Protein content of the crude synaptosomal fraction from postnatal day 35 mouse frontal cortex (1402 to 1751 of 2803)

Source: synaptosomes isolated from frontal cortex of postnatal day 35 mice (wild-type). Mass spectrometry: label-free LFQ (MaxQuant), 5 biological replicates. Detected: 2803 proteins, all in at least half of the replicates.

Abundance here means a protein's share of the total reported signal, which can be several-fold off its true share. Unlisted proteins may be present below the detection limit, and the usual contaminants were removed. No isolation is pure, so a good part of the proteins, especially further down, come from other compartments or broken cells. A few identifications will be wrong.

rank	gene	protein name	amount (ppm)	seen in
1402	Fundc2	FUN14 domain-containing protein 2	79	5/5
1403	Endod1	Endonuclease domain-containing 1 protein	79	5/5
1404	Rdh14	Retinol dehydrogenase 14	79	5/5
1405	Cd47	Leukocyte surface antigen CD47	79	5/5
1406	Uso1	General vesicular transport factor p115	79	5/5
1407	Lta4h	Leukotriene A-4 hydrolase	79	5/5
1408	Pgls	6-phosphogluconolactonase	78	5/5
1409	Stub1	E3 ubiquitin-protein ligase CHIP	78	5/5
1410	Arl3	ADP-ribosylation factor-like protein 3	78	5/5
1411	Rrbp1	Ribosome-binding protein 1	78	5/5
1412	Mccc1	Methylcrotonoyl-CoA carboxylase subunit alpha, mitochondrial	78	5/5
1413	Paics	Bifunctional phosphoribosylaminoimidazole carboxylase/phosphoribosylaminoimidazole succinocarboxamide synthetase	78	5/5
1414	Mecr	Enoyl-[acyl-carrier-protein] reductase, mitochondrial	78	5/5
1415	Slc25a27	Mitochondrial uncoupling protein 4	78	5/5
1416	Sbf1	Myotubularin-related protein 5	78	5/5
1417	Grhpr	Glyoxylate reductase/hydroxypyruvate reductase	78	5/5
1418	Mt3	Metallothionein-3	78	5/5
1419	Chmp6	Charged multivesicular body protein 6	78	5/5
1420	Inpp1	Inositol polyphosphate 1-phosphatase	78	5/5
1421	Tmx1	Thioredoxin-related transmembrane protein 1	77	5/5
1422	Fyn	Tyrosine-protein kinase Fyn	77	5/5
1423	Sh3glb1	Endophilin-B1	77	5/5
1424	Ak4	Adenylate kinase 4, mitochondrial	77	5/5
1425	Yars1	Tyrosine--tRNA ligase, cytoplasmic	77	5/5
1426	Tardbp	TAR DNA-binding protein 43	77	5/5
1427	Pycr2	Pyrroline-5-carboxylate reductase 2	77	5/5
1428	Aldh4a1	Delta-1-pyrroline-5-carboxylate dehydrogenase, mitochondrial	77	5/5
1429	Ddx39b	Spliceosome RNA helicase Ddx39b	76	5/5
1430	Ablim1	Actin-binding LIM protein 1	76	5/5
1431	Ap1g1	AP-1 complex subunit gamma-1	76	5/5
1432	Tmod1	Tropomodulin-1	76	5/5
1433	Nrxn2	Neurexin-2	76	5/5
1434	Prodh	Proline dehydrogenase 1, mitochondrial	76	5/5
1435	Wnk2	Serine/threonine-protein kinase WNK2	76	5/5
1436	Spr	Sepiapterin reductase	76	5/5
1437	Tsg101	Tumor susceptibility gene 101 protein	76	5/5
1438	Myh9	Myosin-9	76	5/5
1439	Aldh9a1	4-trimethylaminobutyraldehyde dehydrogenase	75	5/5
1440	Ctnnd1	Catenin delta-1	75	5/5
1441	Pitpnm2	Membrane-associated phosphatidylinositol transfer protein 2	75	5/5
1442	Srpk2	SRSF protein kinase 2	75	5/5
1443	Akr7a2	Aflatoxin B1 aldehyde reductase member 2	75	5/5
1444	Psmd12	26S proteasome non-ATPase regulatory subunit 12	75	5/5
1445	Ndufv3	NADH:ubiquinone oxidoreductase core subunit V3	75	5/5
1446	Stau1	Double-stranded RNA-binding protein Staufen homolog 1	75	5/5
1447	Pitpnm1	Membrane-associated phosphatidylinositol transfer protein 1	74	5/5
1448	Klc1	Kinesin light chain 1	74	5/5
1449	Sri	Sorcin	74	5/5
1450	Adss2	Adenylosuccinate synthetase isozyme 2	74	5/5
1451	Ppt1	Palmitoyl-protein thioesterase 1	74	5/5
1452	Fbxo41	F-box only protein 41	74	5/5
1453	Srgap3	SLIT-ROBO Rho GTPase-activating protein 3	74	5/5
1454	Myo6	Unconventional myosin-VI	74	5/5
1455	Ubxn6	UBX domain-containing protein 6	74	5/5
1456	Slc25a18	Mitochondrial glutamate carrier 2	74	5/5
1457	Capza1	F-actin-capping protein subunit alpha-1	74	5/5
1458	Rab39b	Ras-related protein Rab-39B	74	5/5
1459	Clip2	CAP-Gly domain-containing linker protein 2	74	5/5
1460	Kcnma1	Calcium-activated potassium channel subunit alpha-1	74	5/5
1461	Agpat1	1-acyl-sn-glycerol-3-phosphate acyltransferase alpha	73	5/5
1462	Psmd7	26S proteasome non-ATPase regulatory subunit 7	73	5/5
1463	Ajm1	Apical junction component 1 homolog	73	5/5
1464	Hycc2	Hyccin 2	73	5/5
1465	Kras	GTPase KRas	73	5/5
1466	Khsrp	Far upstream element-binding protein 2	73	5/5
1467	Emc2	ER membrane protein complex subunit 2	73	5/5
1468	Camsap3	Calmodulin-regulated spectrin-associated protein 3	73	5/5
1469	Ide	Insulin-degrading enzyme	73	5/5
1470	Ahcyl2	Putative adenosylhomocysteinase 3	73	5/5
1471	Exoc8	Exocyst complex component 8	73	5/5
1472	Ccny	Cyclin-Y	73	5/5
1473	Ahnak	AHNAK nucleoprotein	73	5/5
1474	Snx2	Sorting nexin-2	73	5/5
1475	Slc27a4	Long-chain fatty acid transport protein 4	73	5/5
1476	Cops6	COP9 signalosome complex subunit 6	72	5/5
1477	Bcs1l	Mitochondrial chaperone BCS1	72	5/5
1478	Cask	Peripheral plasma membrane protein CASK	72	5/5
1479	Hibch	3-hydroxyisobutyryl-CoA hydrolase, mitochondrial	72	5/5
1480	Phpt1	14 kDa phosphohistidine phosphatase	72	5/5
1481	Rps29	Small ribosomal subunit protein uS14	72	3/5
1482	Clic4	Chloride intracellular channel protein 4	72	5/5
1483	Isca1	Iron-sulfur cluster assembly 1 homolog, mitochondrial	72	5/5
1484	Mpi	Mannose-6-phosphate isomerase	72	5/5
1485	Csnk1d	Casein kinase I isoform delta	72	5/5
1486	Wdr54	WD repeat-containing protein 54	72	3/5
1487	Pitrm1	Presequence protease, mitochondrial	72	5/5
1488	Armc10	Armadillo repeat-containing protein 10	72	5/5
1489	Pdk1	[Pyruvate dehydrogenase (acetyl-transferring)] kinase isozyme 1, mitochondrial	72	5/5
1490	Pex5l	PEX5-related protein	71	5/5
1491	Cacna2d2	Voltage-dependent calcium channel subunit alpha-2/delta-2	71	5/5
1492	Reep1	Receptor expression-enhancing protein 1	71	5/5
1493	Btbd8	BTB/POZ domain-containing protein 8	71	5/5
1494	Arhgef7	Rho guanine nucleotide exchange factor 7	71	5/5
1495	Abhd11	sn-1-specific diacylglycerol lipase ABHD11	71	5/5
1496	Hnrnpa0	Heterogeneous nuclear ribonucleoprotein A0	71	5/5
1497	Lnpk	Endoplasmic reticulum junction formation protein lunapark	71	5/5
1498	Snx5	Sorting nexin-5	71	5/5
1499	Asap1	Arf-GAP with SH3 domain, ANK repeat and PH domain-containing protein 1	71	5/5
1500	Slc44a1	Choline transporter-like protein 1	71	5/5
1501	Hapln4	Hyaluronan and proteoglycan link protein 4	71	5/5
1502	Pdcd10	Programmed cell death protein 10	71	5/5
1503	Ncln	BOS complex subunit NCLN	71	5/5
1504	Scai	Protein SCAI	71	5/5
1505	Stk24/Stk25	Serine/threonine-protein kinase 24	71	5/5
1506	Mapt	Microtubule-associated protein tau	71	5/5
1507	Ubr4	E3 ubiquitin-protein ligase UBR4	71	5/5
1508	Slc25a46	Mitochondrial outer membrane protein SLC25A46	71	5/5
1509	Kbtbd11	Kelch repeat and BTB domain-containing protein 11	70	5/5
1510	Dsp	Desmoplakin	70	5/5
1511	Exoc5	Exocyst complex component 5	70	5/5
1512	Hadh	Hydroxyacyl-coenzyme A dehydrogenase, mitochondrial	70	5/5
1513	Pip4k2a	Phosphatidylinositol 5-phosphate 4-kinase type-2 alpha	70	3/5
1514	Agpat3	1-acyl-sn-glycerol-3-phosphate acyltransferase gamma	70	5/5
1515	Eif5	Eukaryotic translation initiation factor 5	70	5/5
1516	Csde1	Cold shock domain-containing protein E1	70	5/5
1517	Wdr77	Methylosome protein WDR77	70	5/5
1518	Nipsnap3b	Protein NipSnap homolog 3B	70	5/5
1519	Uggt1	UDP-glucose:glycoprotein glucosyltransferase 1	70	5/5
1520	Cacnb3	Voltage-dependent L-type calcium channel subunit beta-3	70	5/5
1521	Gars1	Glycine--tRNA ligase	70	5/5
1522	Crocc	Rootletin	70	5/5
1523	Ptrh2	Peptidyl-tRNA hydrolase 2, mitochondrial	70	5/5
1524	Ybx1	Y-box-binding protein 1	70	5/5
1525	Eri3	ERI1 exoribonuclease 3	70	5/5
1526	Cops5	COP9 signalosome complex subunit 5	69	5/5
1527	Cntn2	Contactin-2	69	5/5
1528	Adgrb1	Adhesion G protein-coupled receptor B1	69	5/5
1529	Comtd1	Catechol O-methyltransferase domain-containing protein 1	69	4/5
1530	Pde10a	cAMP and cAMP-inhibited cGMP 3',5'-cyclic phosphodiesterase 10A	69	5/5
1531	Rmdn3	Regulator of microtubule dynamics protein 3	69	5/5
1532	Cacna1e	Voltage-dependent R-type calcium channel subunit alpha-1E	69	5/5
1533	Exoc2	Exocyst complex component 2	69	5/5
1534	Vps13c	Intermembrane lipid transfer protein VPS13C	69	5/5
1535	Psmd13	26S proteasome non-ATPase regulatory subunit 13	69	5/5
1536	Rapgef4	Rap guanine nucleotide exchange factor 4	69	5/5
1537	Agpat4	1-acyl-sn-glycerol-3-phosphate acyltransferase delta	69	5/5
1538	Me2	NAD-dependent malic enzyme, mitochondrial	69	5/5
1539	Trappc3	Trafficking protein particle complex subunit 3	68	4/5
1540	Camkk2	Calcium/calmodulin-dependent protein kinase kinase 2	68	5/5
1541	Ptn	Pleiotrophin	68	5/5
1542	Pmpca	Mitochondrial-processing peptidase subunit alpha	68	5/5
1543	Stk32c	Serine/threonine-protein kinase 32C	68	5/5
1544	Nif3l1	NIF3-like protein 1	67	5/5
1545	Arsa	Arylsulfatase A	67	5/5
1546	Gpx1	Glutathione peroxidase 1	67	5/5
1547	Svop	Synaptic vesicle 2-related protein	67	5/5
1548	Ptpra	Receptor-type tyrosine-protein phosphatase alpha	67	5/5
1549	Mccc2	Methylcrotonoyl-CoA carboxylase beta chain, mitochondrial	67	5/5
1550	Cep170	Centrosomal protein of 170 kDa	67	5/5
1551	Dgke	Diacylglycerol kinase epsilon	67	5/5
1552	Clint1	Clathrin interactor 1	67	5/5
1553	Ermn	Ermin	67	4/5
1554	Eif3b	Eukaryotic translation initiation factor 3 subunit B	67	5/5
1555	Ap2s1	AP-2 complex subunit sigma	67	3/5
1556	Gps1	COP9 signalosome complex subunit 1	67	5/5
1557	Sptbn4	Spectrin beta chain	67	5/5
1558	Elmod1	ELMO domain-containing protein 1	67	5/5
1559	Klc2	Kinesin light chain 2	67	5/5
1560	Ethe1	Persulfide dioxygenase ETHE1, mitochondrial	66	5/5
1561	Kcnj10	ATP-sensitive inward rectifier potassium channel 10	66	4/5
1562	Brsk2	Serine/threonine-protein kinase BRSK2	66	5/5
1563	Gstk1	Glutathione S-transferase kappa 1	66	5/5
1564	Sh3bgrl	Adapter Sh3bgrl	66	5/5
1565	Atic	Bifunctional purine biosynthesis protein ATIC	66	5/5
1566	Slc12a2	Solute carrier family 12 member 2	66	5/5
1567	Vps51	Vacuolar protein sorting-associated protein 51 homolog	66	5/5
1568	Sars2	Serine--tRNA ligase, mitochondrial	66	4/5
1569	Dcaf7	DDB1- and CUL4-associated factor 7	66	5/5
1570	Psap	Prosaposin	66	5/5
1571	Atg9a	Autophagy-related protein 9A	66	5/5
1572	Arfip2	Arfaptin-2	66	5/5
1573	Eloc	Elongin-C	66	5/5
1574	Plpbp	Pyridoxal phosphate homeostasis protein	66	5/5
1575	Ak5	Adenylate kinase isoenzyme 5	66	5/5
1576	Faah	Fatty-acid amide hydrolase 1	66	5/5
1577	Letmd1	LETM1 domain-containing protein 1	65	5/5
1578	Cit	Citron Rho-interacting kinase	65	5/5
1579	Rgs17	Regulator of G-protein signaling 17	65	5/5
1580	Sec13	Protein SEC13 homolog	65	5/5
1581	Dctn6	Dynactin subunit 6	65	4/5
1582	Puf60	Poly(U)-binding-splicing factor PUF60	65	5/5
1583	Lman2	Vesicular integral-membrane protein VIP36	65	5/5
1584	Map4	Microtubule-associated protein 4	65	5/5
1585	Map6d1	MAP6 domain-containing protein 1	65	5/5
1586	Trim9	E3 ubiquitin-protein ligase TRIM9	65	5/5
1587	Cdh11	Cadherin-11	65	5/5
1588	Farsb	Phenylalanine--tRNA ligase beta subunit	65	5/5
1589	Ogdh	2-oxoglutarate dehydrogenase complex component E1	64	5/5
1590	Mapk10	Mitogen-activated protein kinase 10	64	5/5
1591	Entpd2	Ectonucleoside triphosphate diphosphohydrolase 2	64	5/5
1592	Fkbp1b	Peptidyl-prolyl cis-trans isomerase FKBP1B	64	5/5
1593	Stt3b	Dolichyl-diphosphooligosaccharide--protein glycosyltransferase subunit STT3B	64	5/5
1594	Scn1a	Sodium channel protein type 1 subunit alpha	64	5/5
1595	Eci2	Enoyl-CoA delta isomerase 2	64	5/5
1596	Enoph1	Enolase-phosphatase E1	64	5/5
1597	Smap2	Stromal membrane-associated protein 2	64	5/5
1598	Mogs	Mannosyl-oligosaccharide glucosidase	63	5/5
1599	Eif3g	Eukaryotic translation initiation factor 3 subunit G	63	5/5
1600	Ipo9	Importin-9	63	5/5
1601	Adam10	Disintegrin and metalloproteinase domain-containing protein 10	63	5/5
1602	Sh3bgrl2	SH3 domain-binding glutamic acid-rich-like protein 2	63	5/5
1603	Prps1	Ribose-phosphate pyrophosphokinase 1	63	5/5
1604	Psmc3	26S proteasome regulatory subunit 6A	63	5/5
1605	Nae1	NEDD8-activating enzyme E1 regulatory subunit	63	5/5
1606	C1qc	Complement C1q subcomponent subunit C	63	4/5
1607	Dazap1	DAZ-associated protein 1	63	5/5
1608	Ppm1a	Protein phosphatase 1A	63	5/5
1609	Slirp	SRA stem-loop-interacting RNA-binding protein, mitochondrial	63	4/5
1610	Srm	Spermidine synthase	63	5/5
1611	Amer2	APC membrane recruitment protein 2	62	5/5
1612	Acaca	Acetyl-CoA carboxylase 1	62	5/5
1613	Blvra	Biliverdin reductase A	62	5/5
1614	Nfs1	Cysteine desulfurase	62	5/5
1615	Fam131b	Protein FAM131B	62	5/5
1616	Sec31a	Protein transport protein Sec31A	62	5/5
1617	Ptcd3	Small ribosomal subunit protein mS39	62	5/5
1618	Wdr48	WD repeat-containing protein 48	62	5/5
1619	Twf1	Twinfilin-1	62	5/5
1620	Pycr3	Pyrroline-5-carboxylate reductase 3	62	5/5
1621	Clip1	CAP-Gly domain-containing linker protein 1	62	5/5
1622	Snx12	Sorting nexin-12	62	5/5
1623	Serpinb6	Serpin B6	62	5/5
1624	Tfam	Transcription factor A, mitochondrial	61	5/5
1625	Slc6a7	Sodium-dependent proline transporter	61	5/5
1626	Aldh18a1	Delta-1-pyrroline-5-carboxylate synthase	61	5/5
1627	Mpp3	MAGUK p55 subfamily member 3	61	5/5
1628	Suclg2	Succinate--CoA ligase [GDP-forming] subunit beta, mitochondrial	61	5/5
1629	Acadsb	Short/branched chain specific acyl-CoA dehydrogenase, mitochondrial	61	5/5
1630	Sipa1l1	Signal-induced proliferation-associated 1-like protein 1	61	5/5
1631	Gucy1b1	Guanylate cyclase soluble subunit beta-1	61	5/5
1632	Psmc5	26S proteasome regulatory subunit 8	61	5/5
1633	Atxn10	Ataxin-10	61	5/5
1634	Pcdh9	Protocadherin 9	61	5/5
1635	Chchd4	Mitochondrial intermembrane space import and assembly protein 40	60	5/5
1636	Chid1	Chitinase domain-containing protein 1	60	5/5
1637	Slc16a1	Monocarboxylate transporter 1	60	5/5
1638	Vta1	Vacuolar protein sorting-associated protein VTA1 homolog	60	5/5
1639	Stx6	Syntaxin-6	60	5/5
1640	Sdr39u1	Epimerase family protein SDR39U1	60	5/5
1641	Ppp2r5a	Serine/threonine-protein phosphatase 2A 56 kDa regulatory subunit alpha isoform	60	5/5
1642	Pgs1	CDP-diacylglycerol--glycerol-3-phosphate 3-phosphatidyltransferase, mitochondrial	60	5/5
1643	Snrpd3	Small nuclear ribonucleoprotein Sm D3	60	5/5
1644	Fkbp4	Peptidyl-prolyl cis-trans isomerase FKBP4	60	5/5
1645	Elavl1	ELAV-like protein 1	60	5/5
1646	Ap1s1	AP-1 complex subunit sigma-1A	60	4/5
1647	Plcxd3	PI-PLC X domain-containing protein 3	60	5/5
1648	Kif1a	Kinesin-like protein KIF1A	60	5/5
1649	Cdkl5	Cyclin-dependent kinase-like 5	60	5/5
1650	Rimbp2	RIMS-binding protein 2	60	5/5
1651	Cops2	COP9 signalosome complex subunit 2	60	5/5
1652	Prrt3	Proline-rich transmembrane protein 3	60	5/5
1653	Cadps2	Calcium-dependent secretion activator 2	60	3/5
1654	Synrg	Synergin gamma	60	5/5
1655	Cdc42se2	CDC42 small effector protein 2	59	5/5
1656	Ddx3x/D1Pas1	ATP-dependent RNA helicase DDX3X	59	5/5
1657	Clybl	Citramalyl-CoA lyase, mitochondrial	59	5/5
1658	Vcl	Vinculin	59	5/5
1659	Prrc2a	Protein PRRC2A	59	5/5
1660	Vcam1	Vascular cell adhesion protein 1	59	5/5
1661	Abhd16a	Phosphatidylserine lipase ABHD16A	59	5/5
1662	Mtpn	Myotrophin	59	5/5
1663	Itgav	Integrin alpha-V	59	5/5
1664	Kif5b	Kinesin-1 heavy chain	59	5/5
1665	Tmx3	Protein disulfide-isomerase TMX3	59	5/5
1666	Cisd2	CDGSH iron-sulfur domain-containing protein 2	59	5/5
1667	Impact	Protein IMPACT	59	4/5
1668	Kcnd2	A-type voltage-gated potassium channel KCND2	59	5/5
1669	Erc1	ELKS/Rab6-interacting/CAST family member 1	59	5/5
1670	Vbp1	Prefoldin subunit 3	58	5/5
1671	Pgrmc2	Membrane-associated progesterone receptor component 2	58	5/5
1672	Dbt	Lipoamide acyltransferase component of branched-chain alpha-keto acid dehydrogenase complex, mitochondrial	58	5/5
1673	Srprb	Signal recognition particle receptor subunit beta	58	4/5
1674	Hnrnph1	Heterogeneous nuclear ribonucleoprotein H	58	5/5
1675	Inpp5a	Inositol polyphosphate-5-phosphatase A	58	5/5
1676	Osbpl8	Oxysterol-binding protein-related protein 8	58	5/5
1677	Lypla1	Acyl-protein thioesterase 1	58	5/5
1678	Dctn3	Dynactin subunit 3	58	5/5
1679	Cul5	Cullin-5	58	5/5
1680	Fahd1	Oxaloacetate tautomerase FAHD1, mitochondrial	58	5/5
1681	Cdh10	Cadherin-10	58	5/5
1682	Enah	Protein enabled homolog	58	5/5
1683	Prpsap2	Phosphoribosyl pyrophosphate synthase-associated protein 2	58	5/5
1684	Rab23	Ras-related protein Rab-23	57	5/5
1685	Pnp	Purine nucleoside phosphorylase	57	5/5
1686	Gng2	Guanine nucleotide-binding protein G(I)/G(S)/G(O) subunit gamma-2	57	4/5
1687	Kcna1	Potassium voltage-gated channel subfamily A member 1	57	5/5
1688	Vps52	Vacuolar protein sorting-associated protein 52 homolog	57	5/5
1689	Gsto1	Glutathione S-transferase omega-1	57	5/5
1690	Magi2	Membrane-associated guanylate kinase, WW and PDZ domain-containing protein 2	57	5/5
1691	Trim32	E3 ubiquitin-protein ligase TRIM32	57	5/5
1692	Emc8	ER membrane protein complex subunit 8	57	5/5
1693	Nampt	Nicotinamide phosphoribosyltransferase	57	5/5
1694	Ssbp1	Single-stranded DNA-binding protein, mitochondrial	57	5/5
1695	Lin7b	Protein lin-7 homolog B	57	5/5
1696	Nedd4l	E3 ubiquitin-protein ligase NEDD4-like	57	5/5
1697	Tmem33	Transmembrane protein 33	57	5/5
1698	Septin4	Septin-4	57	4/5
1699	Isoc2a	Isochorismatase domain-containing protein 2A	57	5/5
1700	Tomm40l	Mitochondrial import receptor subunit TOM40B	57	5/5
1701	Gmps	GMP synthase [glutamine-hydrolyzing]	57	5/5
1702	Uchl3/Uchl4	Ubiquitin carboxyl-terminal hydrolase isozyme L3	57	5/5
1703	Apbb1	Amyloid beta precursor protein binding family B member 1	57	5/5
1704	Rap2c	Ras-related protein Rap-2c	57	3/5
1705	Picalm	Phosphatidylinositol-binding clathrin assembly protein	57	5/5
1706	Wasl	Actin nucleation-promoting factor WASL	57	5/5
1707	Tom1	Target of Myb1 membrane trafficking protein	57	5/5
1708	Ankrd63	Ankyrin repeat domain-containing protein 63	56	5/5
1709	Emc4	ER membrane protein complex subunit 4	56	5/5
1710	Txnrd1	Thioredoxin reductase 1, cytoplasmic	56	5/5
1711	Dst	Dystonin	56	5/5
1712	Prepl	Prolyl endopeptidase-like	56	5/5
1713	Ndel1	Nuclear distribution protein nudE-like 1	56	5/5
1714	Mrps23	Small ribosomal subunit protein mS23	56	5/5
1715	Slc25a10	Mitochondrial dicarboxylate carrier	56	4/5
1716	Cpne4	Copine-4	56	5/5
1717	Brsk1	Serine/threonine-protein kinase BRSK1	56	5/5
1718	Spryd4	SPRY domain-containing protein 4	56	3/5
1719	Tsn	Translin	56	5/5
1720	Lrrc47	Leucine-rich repeat-containing protein 47	56	5/5
1721	Vps4a	Vacuolar protein sorting-associated protein 4A	56	5/5
1722	Gorasp2	Golgi reassembly-stacking protein 2	56	5/5
1723	Pea15	Astrocytic phosphoprotein PEA-15	56	3/5
1724	Rab4a	Ras-related protein Rab-4A	55	4/5
1725	Eif3a	Eukaryotic translation initiation factor 3 subunit A	55	5/5
1726	Gsta4	Glutathione S-transferase A4	55	5/5
1727	Tbc1d10b	TBC1 domain family member 10B	55	5/5
1728	Calb1	Calbindin	55	4/5
1729	Asah1	Acid ceramidase	55	5/5
1730	Ctsl	Procathepsin L	55	5/5
1731	Hdgf	Hepatoma-derived growth factor	55	5/5
1732	Tapt1	Transmembrane anterior posterior transformation protein 1	55	4/5
1733	Nadk2	NAD kinase 2, mitochondrial	55	5/5
1734	Prxl2b	Prostamide/prostaglandin F synthase	55	5/5
1735	Micu3	Calcium uptake protein 3, mitochondrial	55	5/5
1736	Hars1	Histidine--tRNA ligase, cytoplasmic	55	5/5
1737	Faf2	FAS-associated factor 2	55	5/5
1738	Jup	Junction plakoglobin	55	5/5
1739	Nedd4	E3 ubiquitin-protein ligase NEDD4	55	5/5
1740	Micu1	Calcium uptake protein 1, mitochondrial	55	5/5
1741	Aimp1	Aminoacyl tRNA synthase complex-interacting multifunctional protein 1	55	5/5
1742	Capn2	Calpain-2 catalytic subunit	55	5/5
1743	Eif2s3x	Eukaryotic translation initiation factor 2 subunit 3, X-linked	55	5/5
1744	Sel1l	Protein sel-1 homolog 1	54	5/5
1745	Pepd	Xaa-Pro dipeptidase	54	4/5
1746	Prex1	Phosphatidylinositol 3,4,5-trisphosphate-dependent Rac exchanger 1 protein	54	5/5
1747	Prpsap1	Phosphoribosyl pyrophosphate synthase-associated protein 1	54	4/5
1748	Mapk8ip3	C-Jun-amino-terminal kinase-interacting protein 3	54	5/5
1749	Nras	GTPase NRas	54	5/5
1750	Adck1	AarF domain-containing protein kinase 1	54	5/5
1751	Atox1	Copper transport protein ATOX1	54	5/5